adenosine deaminase (ZMO0655), Zymomonas mobilis

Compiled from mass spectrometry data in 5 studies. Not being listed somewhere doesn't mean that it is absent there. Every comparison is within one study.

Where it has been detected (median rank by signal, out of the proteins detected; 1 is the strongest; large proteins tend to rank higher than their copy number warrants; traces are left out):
  cultured cells  #630 of 1500 (5 studies, 510 to 740)

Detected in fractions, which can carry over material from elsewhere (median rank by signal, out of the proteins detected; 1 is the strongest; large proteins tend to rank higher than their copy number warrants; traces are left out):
  cultured cells, culture medium  #230 of 1200 (1 study)

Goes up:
  aerobic vs anaerobic growth, rich medium, growth phase — Zymomonas mobilis ZM4 cells grown in rich medium with glucose — 1.5× (n=3)
  minimal vs rich medium, anaerobic, growth phase — Zymomonas mobilis ZM4 cells grown in minimal medium with glucose vs Zymomonas mobilis ZM4 cells grown in rich medium with glucose — 1.7× (n=3)

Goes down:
  cellobiose-adapted growth vs glucose growth — extracellular fraction (culture supernatant) of Zymomonas mobilis ZM4 expressing Caulobacter crescentus glycosyl hydrolase GH3 — 2× (n=3)
  sucrose-adapted growth vs glucose growth — extracellular fraction (culture supernatant) of Zymomonas mobilis ZM4 expressing Caulobacter crescentus glycosyl hydrolase GH3 — 2× (n=3)
  0.15 M isobutanol vs untreated minimal medium — Zymomonas mobilis ZM4 cultures grown anaerobically — 1.8× (n=4)